**Pitavastatin with versus without GGPP in BRAF-inhibitor-adapted human K029A melanoma cells [1-230 of 691]**

BRAF-inhibitor-adapted K029A melanoma cells were treated for 24 h with 1 µM pitavastatin, either alone or together with geranylgeranyl pyrophosphate (GGPP). Statins block the mevalonate pathway upstream of GGPP. GGPP is the lipid that geranylgeranyltransferases attach to RAB and RHO GTPases. Supplying it therefore restores protein prenylation without restoring cholesterol synthesis.

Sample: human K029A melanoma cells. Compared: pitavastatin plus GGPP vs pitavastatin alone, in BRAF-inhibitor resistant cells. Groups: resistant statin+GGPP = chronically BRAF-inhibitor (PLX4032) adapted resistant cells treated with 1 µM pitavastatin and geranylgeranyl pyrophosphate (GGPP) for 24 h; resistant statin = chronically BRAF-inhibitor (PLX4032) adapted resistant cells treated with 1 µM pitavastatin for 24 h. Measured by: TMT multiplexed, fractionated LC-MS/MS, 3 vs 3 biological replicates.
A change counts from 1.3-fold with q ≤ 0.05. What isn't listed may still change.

Of 6609 proteins compared, 352 were higher and 339 lower in “resistant statin+GGPP” than in “resistant statin”.

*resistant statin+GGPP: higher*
- RAB20 – Ras-related protein Rab-20	3.1-fold, 3/3 agree, q=6e-09
- CDC20 – Cell division cycle protein 20 homolog	3-fold, 3/3 agree, q=2e-09
- CDC6 – Cell division control protein 6 homolog	3-fold, 3/3 agree, q=7e-10
- CCNB1 – G2/mitotic-specific cyclin-B1	2.9-fold, 3/3 agree, q=4e-09
- PCLAF – PCNA-associated factor	2.8-fold, 3/3 agree, q=1e-09
- FAM83D – Chromosome 20 open reading frame 129	2.6-fold, 3/3 agree, q=1e-09
- TPM4 – Tropomyosin alpha-4 chain	2.6-fold, 3/3 agree, q=1e-09
- PLK1 – Serine/threonine-protein kinase PLK1	2.6-fold, 3/3 agree, q=1e-09
- MT2A – Metallothionein-2	2.5-fold, 3/3 agree, q=7e-09
- CPA4 – Carboxypeptidase A4	2.5-fold, 3/3 agree, q=1e-07
- TACC3 – Transforming acidic coiled-coil-containing protein 3	2.4-fold, 3/3 agree, q=2e-09
- UBE2C – Ubiquitin-conjugating enzyme E2 C	2.4-fold, 3/3 agree, q=4e-09
- CCNB2 – G2/mitotic-specific cyclin-B2	2.4-fold, 3/3 agree, q=4e-09
- PTTG2 – Securin-2	2.4-fold, 3/3 agree, q=1e-06
- HMMR – Hyaluronan mediated motility receptor	2.3-fold, 3/3 agree, q=3e-09
- DTL – Denticleless protein homolog	2.3-fold, 3/3 agree, q=7e-09
- AURKA – Aurora kinase A	2.3-fold, 3/3 agree, q=3e-09
- GMNN – Geminin	2.3-fold, 3/3 agree, q=3e-07
- ZWINT – Outer kinetochore KNL1 complex subunit ZWINT	2.2-fold, 3/3 agree, q=4e-09
- KIF11 – Kinesin-like protein KIF11	2.2-fold, 3/3 agree, q=4e-09
- UBE2S – Ubiquitin-conjugating enzyme E2 S	2.1-fold, 3/3 agree, q=5e-09
- BUB1 – Mitotic checkpoint serine/threonine-protein kinase BUB1	2.1-fold, 3/3 agree, q=1e-07
- KIF20A – Kinesin-like protein KIF20A	2.1-fold, 3/3 agree, q=5e-09
- NGFR – Tumor necrosis factor receptor superfamily member 16	2.1-fold, 3/3 agree, q=5e-07
- AEN – Apoptosis-enhancing nuclease	2.1-fold, 3/3 agree, q=4e-08
- RRM2 – Ribonucleoside-diphosphate reductase subunit M2	2.1-fold, 3/3 agree, q=7e-09
- PTAR1 – Protein prenyltransferase alpha subunit repeat-containing protein 1	2.1-fold, 3/3 agree, q=7e-09
- DLGAP5 – Disks large-associated protein 5	2.1-fold, 3/3 agree, q=7e-09
- TOP2A – DNA topoisomerase 2-alpha	2.1-fold, 3/3 agree, q=7e-09
- PAWR – PRKC apoptosis WT1 regulator protein	2-fold, 3/3 agree, q=7e-09
- CDCA3 – Cell division cycle-associated protein 3	2-fold, 3/3 agree, q=1e-08
- BUB1B – Mitotic checkpoint serine/threonine-protein kinase BUB1 beta	2-fold, 3/3 agree, q=9e-09
- ASPM – Abnormal spindle-like microcephaly-associated protein	2-fold, 3/3 agree, q=7e-08
- SAPCD2 – Suppressor APC domain-containing protein 2	2-fold, 3/3 agree, q=4e-06
- KIF2C – Kinesin-like protein KIF2C	2-fold, 3/3 agree, q=1e-08
- CKAP2 – Cytoskeleton-associated protein 2	2-fold, 3/3 agree, q=1e-08
- TPM1 – Tropomyosin alpha-1 chain	2-fold, 3/3 agree, q=1e-08
- MIS18A – Protein Mis18-alpha	2-fold, 3/3 agree, q=7e-07
- RAD51AP1 – RAD51-associated protein 1	2-fold, 3/3 agree, q=3e-08
- TFAP4 – Transcription factor AP-4	2-fold, 3/3 agree, q=6e-06
- CENPF – Centromere protein F	2-fold, 3/3 agree, q=1e-08
- TK1 – Thymidine kinase	2-fold, 3/3 agree, q=1e-07
- KNSTRN – Small kinetochore-associated protein	1.9-fold, 3/3 agree, q=1e-08
- ANLN – Anillin	1.9-fold, 3/3 agree, q=1e-08
- CSRP2 – Cysteine and glycine-rich protein 2	1.9-fold, 3/3 agree, q=1e-08
- UHRF1 – E3 ubiquitin-protein ligase UHRF1	1.9-fold, 3/3 agree, q=1e-08
- KPNA2 – Importin subunit alpha-1	1.9-fold, 3/3 agree, q=1e-08
- SMTN – Smoothelin	1.9-fold, 3/3 agree, q=1e-08
- CKS2 – Cyclin-dependent kinases regulatory subunit 2	1.9-fold, 3/3 agree, q=3e-07
- CLSPN – Claspin	1.9-fold, 3/3 agree, q=1e-08
- TTK – Dual specificity protein kinase TTK	1.9-fold, 3/3 agree, q=1e-08
- JPT1 – Jupiter microtubule associated homolog 1	1.9-fold, 3/3 agree, q=1e-08
- YAP1 – Transcriptional coactivator YAP1	1.9-fold, 3/3 agree, q=2e-08
- SKA2 – Spindle and kinetochore-associated protein 2	1.9-fold, 3/3 agree, q=7e-07
- SKA3 – Spindle and kinetochore-associated protein 3	1.9-fold, 3/3 agree, q=2e-08
- SPDL1 – Protein Spindly	1.9-fold, 3/3 agree, q=3e-08
- RAB13 – Ras-related protein Rab-13	1.9-fold, 3/3 agree, q=2e-08
- AMD1 – S-adenosylmethionine decarboxylase proenzyme	1.9-fold, 3/3 agree, q=6e-07
- AURKB – Aurora kinase B	1.9-fold, 3/3 agree, q=2e-08
- UBE2T – Ubiquitin-conjugating enzyme E2 T	1.8-fold, 3/3 agree, q=2e-08
- MRFAP1 – MORF4 family-associated protein 1	1.8-fold, 3/3 agree, q=4e-05
- LY6K – Lymphocyte antigen 6K	1.8-fold, 3/3 agree, q=1e-05
- LATS1 – Serine/threonine-protein kinase LATS1	1.8-fold, 3/3 agree, q=4e-06
- ESPL1 – Separin	1.8-fold, 3/3 agree, q=7e-08
- HELLS – Helicase, lymphoid-specific, isoform CRA_b	1.8-fold, 3/3 agree, q=3e-08
- ECT2 – Protein ECT2	1.8-fold, 3/3 agree, q=3e-08
- ID3 – DNA-binding protein inhibitor ID-3	1.8-fold, 3/3 agree, q=3e-05
- SHQ1 – Protein SHQ1 homolog	1.8-fold, 3/3 agree, q=4e-05
- TPX2 – Targeting protein for Xklp2	1.8-fold, 3/3 agree, q=4e-08
- TPM2 – Tropomyosin beta chain	1.8-fold, 3/3 agree, q=4e-08
- SKA1 – SKA complex subunit 1	1.8-fold, 3/3 agree, q=4e-08
- RAB12 – Ras-related protein Rab-12	1.8-fold, 3/3 agree, q=4e-08
- SHCBP1 – SHC SH2 domain-binding protein 1	1.7-fold, 3/3 agree, q=2e-07
- SPAG5 – Sperm-associated antigen 5	1.7-fold, 3/3 agree, q=1e-07
- NUSAP1 – Nucleolar and spindle-associated protein 1	1.7-fold, 3/3 agree, q=4e-08
- CTNNAL1 – Alpha-catulin	1.7-fold, 3/3 agree, q=3e-06
- CDCA2 – Cell division cycle-associated protein 2	1.7-fold, 3/3 agree, q=1e-06
- MKI67 – Proliferation marker protein Ki-67	1.7-fold, 3/3 agree, q=6e-08
- CHEK1 – Serine/threonine-protein kinase Chk1	1.7-fold, 3/3 agree, q=6e-08
- TYMS – Thymidylate synthase	1.7-fold, 3/3 agree, q=2e-06
- SPC24 – Kinetochore protein Spc24	1.7-fold, 3/3 agree, q=7e-08
- CDCA7L – Cell division cycle-associated 7-like protein	1.7-fold, 3/3 agree, q=1e-07
- AMOTL2 – Angiomotin-like protein 2	1.7-fold, 3/3 agree, q=7e-08
- SLBP – Histone RNA hairpin-binding protein	1.7-fold, 3/3 agree, q=7e-08
- SLC43A3 – Equilibrative nucleobase transporter 1	1.7-fold, 3/3 agree, q=7e-08
- TBX3 – T-box transcription factor TBX3	1.7-fold, 3/3 agree, q=9e-08
- SGO2 – Shugoshin 2	1.7-fold, 3/3 agree, q=8e-07
- PBK – Lymphokine-activated killer T-cell-originated protein kinase	1.7-fold, 3/3 agree, q=6e-08
- EXO1 – Exonuclease 1	1.7-fold, 3/3 agree, q=2e-07
- GTSE1 – G2 and S phase-expressed protein 1	1.7-fold, 3/3 agree, q=2e-05
- CDCA8 – Borealin	1.7-fold, 3/3 agree, q=5e-07
- CDC42EP2 – Cdc42 effector protein 2	1.7-fold, 3/3 agree, q=9e-08
- APEX2 – DNA-(apurinic or apyrimidinic site) endonuclease 2	1.7-fold, 3/3 agree, q=8e-05
- PDE1C – Dual specificity calcium/calmodulin-dependent 3',5'-cyclic nucleotide phosphodiesterase 1C	1.7-fold, 3/3 agree, q=9e-08
- OBI1 – ORC ubiquitin ligase 1	1.7-fold, 3/3 agree, q=7e-08
- MAP3K2 – Mitogen-activated protein kinase kinase kinase 2	1.7-fold, 3/3 agree, q=2e-05
- AJUBA – LIM domain-containing protein ajuba	1.7-fold, 3/3 agree, q=1e-07
- NDC80 – Kinetochore protein NDC80 homolog	1.7-fold, 3/3 agree, q=1e-07
- RAD54L – DNA repair and recombination protein RAD54-like	1.7-fold, 3/3 agree, q=7e-07
- CCDC77 – Coiled-coil domain-containing protein 77	1.7-fold, 3/3 agree, q=8e-07
- RFWD3 – E3 ubiquitin-protein ligase RFWD3	1.7-fold, 3/3 agree, q=0.0001
- STXBP6 – Syntaxin-binding protein 6	1.7-fold, 3/3 agree, q=3e-06
- GEN1 – Flap endonuclease GEN homolog 1	1.6-fold, 3/3 agree, q=6e-05
- SNAPC1 – snRNA-activating protein complex subunit 1	1.6-fold, 3/3 agree, q=4e-07
- DDX11 – ATP-dependent DNA helicase DDX11	1.6-fold, 3/3 agree, q=2e-06
- MELK – Maternal embryonic leucine zipper kinase	1.6-fold, 3/3 agree, q=3e-07
- PIMREG – Protein PIMREG	1.6-fold, 3/3 agree, q=7e-06
- CKS1B – Cyclin-dependent kinases regulatory subunit 1	1.6-fold, 3/3 agree, q=2e-07
- ORC6 – Origin recognition complex subunit 6	1.6-fold, 3/3 agree, q=5e-05
- KIF20B – Kinesin-like protein KIF20B	1.6-fold, 3/3 agree, q=1e-07
- SASS6 – Spindle assembly abnormal protein 6 homolog	1.6-fold, 3/3 agree, q=6e-07
- CENPU – Centromere protein U	1.6-fold, 3/3 agree, q=3e-05
- TWSG1 – Twisted gastrulation protein homolog 1	1.6-fold, 3/3 agree, q=4e-05
- KIF22 – Kinesin-like protein KIF22	1.6-fold, 3/3 agree, q=2e-07
- RHOG – Rho-related GTP-binding protein RhoG	1.6-fold, 3/3 agree, q=2e-07

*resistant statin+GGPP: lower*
- IGFBP3 – Insulin-like growth factor-binding protein 3	15-fold, 3/3 agree, q=6e-08
- IGFBP5 – Insulin-like growth factor-binding protein 5	12-fold, 3/3 agree, q=1e-08
- CXCL8 – Interleukin-8	11-fold, 3/3 agree, q=1e-09
- INHBA – Inhibin beta A chain	9.9-fold, 3/3 agree, q=7e-10
- IGFBP6 – Insulin-like growth factor-binding protein 6	7.3-fold, 3/3 agree, q=4e-08
- RHOB – Rho-related GTP-binding protein RhoB	7-fold, 3/3 agree, q=3e-10
- SERPINA3 – Alpha-1-antichymotrypsin	6.8-fold, 3/3 agree, q=5e-09
- TNC – Tenascin	6.6-fold, 3/3 agree, q=9e-10
- PLAT – Tissue-type plasminogen activator	5.7-fold, 3/3 agree, q=8e-10
- CXCL1 – Growth-regulated alpha protein	4.7-fold, 3/3 agree, q=4e-09
- ADAMTS4 – A disintegrin and metalloproteinase with thrombospondin motifs 4	4.3-fold, 3/3 agree, q=3e-10
- VGF – Neurosecretory protein VGF	4.2-fold, 3/3 agree, q=2e-10
- SDC4 – Syndecan-4	4.2-fold, 3/3 agree, q=7e-09
- TGFBI – Transforming growth factor-beta-induced protein ig-h3	4.2-fold, 3/3 agree, q=2e-10
- PRSS23 – Serine protease 23	4-fold, 3/3 agree, q=9e-10
- LYPD3 – Ly6/PLAUR domain-containing protein 3	4-fold, 3/3 agree, q=2e-10
- MMP2 – 72 kDa type IV collagenase	3.9-fold, 3/3 agree, q=1e-08
- SRPX – Sushi repeat-containing protein SRPX	3.7-fold, 3/3 agree, q=9e-08
- CLSTN1 – Calsyntenin-1	3.7-fold, 3/3 agree, q=9e-10
- C3 – Complement C3	3.6-fold, 3/3 agree, q=6e-09
- ADAM19 – Disintegrin and metalloproteinase domain-containing protein 19	3.6-fold, 3/3 agree, q=4e-08
- HMGCR – 3-hydroxy-3-methylglutaryl-coenzyme A reductase	3.5-fold, 3/3 agree, q=2e-08
- TIMP3 – Metalloproteinase inhibitor 3	3.4-fold, 3/3 agree, q=9e-10
- COL9A3 – Collagen alpha-3(IX) chain	3.4-fold, 3/3 agree, q=4e-09
- SDC2 – Syndecan-2	3.3-fold, 3/3 agree, q=4e-09
- SERPINE2 – Glia-derived nexin	3.3-fold, 3/3 agree, q=5e-10
- CST3 – Cystatin-C	3.2-fold, 3/3 agree, q=1e-09
- TIMP2 – Metalloproteinase inhibitor 2	3.1-fold, 3/3 agree, q=4e-09
- COL6A1 – Collagen alpha-1(VI) chain	3-fold, 3/3 agree, q=9e-09
- CEMIP – Cell migration-inducing and hyaluronan-binding protein	3-fold, 3/3 agree, q=7e-10
- SPARC – SPARC	3-fold, 3/3 agree, q=7e-10
- KRT19 – Keratin, type I cytoskeletal 19	2.9-fold, 3/3 agree, q=1e-05
- HAPLN1 – Hyaluronan and proteoglycan link protein 1	2.9-fold, 3/3 agree, q=7e-09
- SEMA3B – Semaphorin-3B	2.9-fold, 3/3 agree, q=7e-10
- APP – Amyloid-beta precursor protein	2.9-fold, 3/3 agree, q=1e-09
- NID1 – Nidogen-1	2.8-fold, 3/3 agree, q=6e-09
- LAMA4 – Laminin subunit alpha-4	2.7-fold, 3/3 agree, q=9e-10
- JAG1 – Protein jagged-1	2.7-fold, 3/3 agree, q=2e-08
- APLP2 – Amyloid beta precursor like protein 2	2.6-fold, 3/3 agree, q=1e-09
- FN1 – Fibronectin	2.5-fold, 3/3 agree, q=1e-09
- ECM1 – Extracellular matrix protein 1	2.5-fold, 3/3 agree, q=7e-09
- PCDH1 – Protocadherin-1	2.5-fold, 3/3 agree, q=1e-09
- COA5 – Cytochrome c oxidase assembly factor 5	2.4-fold, 3/3 agree, q=7e-09
- PBXIP1 – Pre-B-cell leukemia transcription factor-interacting protein 1	2.4-fold, 3/3 agree, q=2e-09
- IGFBP7 – Insulin-like growth factor-binding protein 7	2.4-fold, 3/3 agree, q=6e-07
- PSAP – Prosaposin	2.4-fold, 3/3 agree, q=2e-09
- ITM2C – Integral membrane protein 2C	2.3-fold, 3/3 agree, q=1e-06
- NRP2 – Neuropilin-2	2.3-fold, 3/3 agree, q=3e-09
- TNFRSF1A – Tumor necrosis factor receptor superfamily member 1A	2.3-fold, 3/3 agree, q=2e-07
- CD74 – HLA class II histocompatibility antigen gamma chain	2.2-fold, 3/3 agree, q=4e-09
- LTBP3 – Latent-transforming growth factor beta-binding protein 3	2.2-fold, 3/3 agree, q=3e-09
- MMP16 – Matrix metalloproteinase-16	2.2-fold, 3/3 agree, q=2e-08
- FST – Follistatin	2.2-fold, 3/3 agree, q=4e-09
- ITGB3 – Integrin beta-3	2.2-fold, 3/3 agree, q=4e-09
- HSPG2 – Basement membrane-specific heparan sulfate proteoglycan core protein	2.2-fold, 3/3 agree, q=4e-09
- SLC26A2 – Sulfate transporter	2.2-fold, 3/3 agree, q=4e-09
- GRN – Progranulin	2.2-fold, 3/3 agree, q=6e-08
- LHFPL2 – LHFPL tetraspan subfamily member 2 protein	2.1-fold, 3/3 agree, q=1e-07
- MFGE8 – Lactadherin	2.1-fold, 3/3 agree, q=1e-08
- LAMA5 – Laminin subunit alpha-5	2.1-fold, 3/3 agree, q=6e-09
- SOX5 – Transcription factor SOX-5	2.1-fold, 3/3 agree, q=2e-07
- SEMA3D – Semaphorin-3D	2.1-fold, 3/3 agree, q=2e-06
- COL5A2 – Collagen alpha-2(V) chain	2.1-fold, 3/3 agree, q=6e-09
- IGFBP4 – Insulin-like growth factor-binding protein 4	2-fold, 3/3 agree, q=7e-09
- COL19A1 – Collagen alpha-1(XIX) chain	2-fold, 3/3 agree, q=7e-09
- RNASEK-C17orf49 – RNASEK-C17orf49 readthrough	2-fold, 3/3 agree, q=7e-09
- SYT11 – Synaptotagmin-11	2-fold, 3/3 agree, q=5e-07
- DAG1 – Dystroglycan 1	2-fold, 3/3 agree, q=9e-09
- IL6ST – Interleukin-6 receptor subunit beta	2-fold, 3/3 agree, q=8e-09
- C11orf96 – Uncharacterized protein C11orf96	2-fold, 3/3 agree, q=0.0004
- VLDLR – Very low-density lipoprotein receptor	2-fold, 3/3 agree, q=1e-05
- ITGB8 – Integrin beta-8	2-fold, 3/3 agree, q=9e-09
- EPHA7 – Ephrin type-A receptor 7	2-fold, 3/3 agree, q=2e-05
- MT-CO2 – Cytochrome c oxidase subunit 2	2-fold, 3/3 agree, q=3e-08
- PDCD4 – Programmed cell death protein 4	2-fold, 3/3 agree, q=8e-09
- TRPV4 – Transient receptor potential cation channel subfamily V member 4	2-fold, 3/3 agree, q=1e-07
- ERBB3 – Receptor tyrosine-protein kinase erbB-3	1.9-fold, 3/3 agree, q=1e-08
- COL4A2 – Collagen alpha-2(IV) chain	1.9-fold, 3/3 agree, q=1e-08
- PTPRJ – Receptor-type tyrosine-protein phosphatase eta	1.9-fold, 3/3 agree, q=3e-08
- LAMB2 – Laminin subunit beta-2	1.9-fold, 3/3 agree, q=1e-07
- LOXL4 – Lysyl oxidase homolog 4	1.9-fold, 3/3 agree, q=8e-07
- SLC5A3 – Sodium/myo-inositol cotransporter	1.9-fold, 3/3 agree, q=4e-07
- SGCE – Epsilon-sarcoglycan	1.9-fold, 3/3 agree, q=1e-05
- P4HA2 – Prolyl 4-hydroxylase subunit alpha-2	1.9-fold, 3/3 agree, q=2e-08
- AMACR – Alpha-methylacyl-CoA racemase	1.9-fold, 3/3 agree, q=9e-06
- TMEM132A – Transmembrane protein 132A	1.9-fold, 3/3 agree, q=2e-08
- LDLR – Low-density lipoprotein receptor	1.8-fold, 3/3 agree, q=2e-08
- AGRN – Agrin	1.8-fold, 3/3 agree, q=2e-08
- SEZ6L2 – Seizure 6-like protein 2	1.8-fold, 3/3 agree, q=1e-06
- GAP43 – Neuromodulin	1.8-fold, 3/3 agree, q=6e-06
- INPP5F – Phosphatidylinositide phosphatase SAC2	1.8-fold, 3/3 agree, q=3e-08
- EIF2AK3 – Eukaryotic translation initiation factor 2-alpha kinase 3	1.8-fold, 3/3 agree, q=0.0002
- EDNRB – Endothelin receptor type B	1.8-fold, 3/3 agree, q=7e-06
- FZD7 – Frizzled-7	1.8-fold, 3/3 agree, q=2e-06
- F11R – Junctional adhesion molecule A	1.7-fold, 3/3 agree, q=2e-05
- CD55 – Complement decay-accelerating factor	1.7-fold, 3/3 agree, q=5e-08
- ITGB4 – Integrin beta-4	1.7-fold, 3/3 agree, q=5e-08
- PMEPA1 – Protein TMEPAI	1.7-fold, 3/3 agree, q=2e-05
- CRAT – Carnitine O-acetyltransferase	1.7-fold, 3/3 agree, q=7e-08
- UXS1 – UDP-glucuronic acid decarboxylase 1	1.7-fold, 3/3 agree, q=9e-07
- CD109 – CD109 antigen	1.7-fold, 3/3 agree, q=6e-08
- ITGA5 – Integrin alpha-5	1.7-fold, 3/3 agree, q=7e-08
- CALCOCO1 – Calcium-binding and coiled-coil domain-containing protein 1	1.7-fold, 3/3 agree, q=6e-08
- SOX6 – Transcription factor SOX-6	1.7-fold, 3/3 agree, q=1e-06
- QSOX1 – Sulfhydryl oxidase 1	1.7-fold, 3/3 agree, q=2e-05
- POLD4 – DNA polymerase delta subunit 4	1.7-fold, 3/3 agree, q=4e-05
- ANK3 – Ankyrin-3	1.7-fold, 3/3 agree, q=7e-08
- MMP14 – Matrix metalloproteinase-14	1.7-fold, 3/3 agree, q=9e-08
- LGALS3BP – Galectin-3-binding protein	1.7-fold, 3/3 agree, q=9e-08
- AKR1C1 – Aldo-keto reductase family 1 member C1	1.7-fold, 3/3 agree, q=9e-07
- PLP1 – Myelin proteolipid protein	1.7-fold, 3/3 agree, q=1e-06
- GPC1 – Glypican-1	1.7-fold, 3/3 agree, q=7e-06
- ADGRG1 – Adhesion G-protein coupled receptor G1	1.7-fold, 3/3 agree, q=6e-08
- ADD3 – Gamma-adducin	1.6-fold, 3/3 agree, q=1e-07
- HERPUD1 – Homocysteine-responsive endoplasmic reticulum-resident ubiquitin-like domain member 1 protein	1.6-fold, 3/3 agree, q=4e-06

With GGPP, proliferation proteins such as CDC20, CCNB1, PLK1, AURKA, TOP2A and KIF11 recover. The statin-induced secreted and matrix proteins (IGFBP3, IGFBP5, CXCL8, INHBA, TNC, MMP2) fall back. HMGCR also decreases, consistent with geranylgeranyl isoprenoids promoting HMGCR degradation.